## CTHT_0016050, DNA-directed RNA polymerase II subunit RPB3, Chaetomium thermophilum

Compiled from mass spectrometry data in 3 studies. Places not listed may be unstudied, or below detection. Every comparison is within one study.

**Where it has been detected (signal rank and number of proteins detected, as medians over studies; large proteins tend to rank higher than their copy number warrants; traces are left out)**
* cultured cells — #2000 of 5000 (1 study)
* mycelium — #2400 of 3700 (1 study)

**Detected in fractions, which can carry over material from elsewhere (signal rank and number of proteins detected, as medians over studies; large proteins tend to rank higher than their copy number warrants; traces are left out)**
* cultured cells, high-molecular-weight SEC fractions — #420 of 3000 (1 study)